# Plasmodium falciparum PF3D7_1412100 (Mini-chromosome maintenance complex-binding protein, putative) [Q8ILX3]

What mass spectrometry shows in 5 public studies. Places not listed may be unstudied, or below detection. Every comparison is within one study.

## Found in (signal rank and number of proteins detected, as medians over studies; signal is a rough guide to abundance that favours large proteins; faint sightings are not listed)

asexual blood stage (Plasmodium falciparum with Homo sapiens)	no. 1200 of 5900 (1 study)
cultured cells	no. 1400 of 3800 (2 studies, 1100 to 1700)
stage V gametocytes	no. 1400 of 2300 (1 study)
gametocytes	no. 2600 of 4300 (1 study)

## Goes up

rapamycin-induced RBX1 knockout vs DMSO, harvested at 44 h [asexual blood-stage Plasmodium falciparum 3D7 RBX1-HA DiCre parasites]: 1.7-fold (n=5)

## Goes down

DPL deletion vs wild type, day 12 [Plasmodium falciparum IGP2 gametocytes in cultured human red blood cells]: 1.9-fold (n=4)

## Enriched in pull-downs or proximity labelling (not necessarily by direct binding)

PfSAMS-GFP-BirA pull-down vs wild-type NF54 control pull-down [streptavidin pull-downs from schizont-stage Plasmodium falciparum NF54 parasites cultured in human erythrocytes]: 3.3-fold (n=3)